APRT, Adenine phosphoribosyltransferase in Macaca fascicularis [A0A2K5WA79]

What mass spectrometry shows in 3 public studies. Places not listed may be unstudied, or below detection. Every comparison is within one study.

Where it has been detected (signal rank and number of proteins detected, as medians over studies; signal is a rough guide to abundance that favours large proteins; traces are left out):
* liver; #960 of 4300 (1 study)
* spinal cord; #2800 of 5200 (1 study)
* cerebral cortex; #3400 of 5300 (1 study)

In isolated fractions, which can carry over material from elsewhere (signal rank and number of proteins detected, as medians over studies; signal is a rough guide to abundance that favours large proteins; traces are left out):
* cerebral cortex, synaptosomes; #1400 of 7900 (1 study)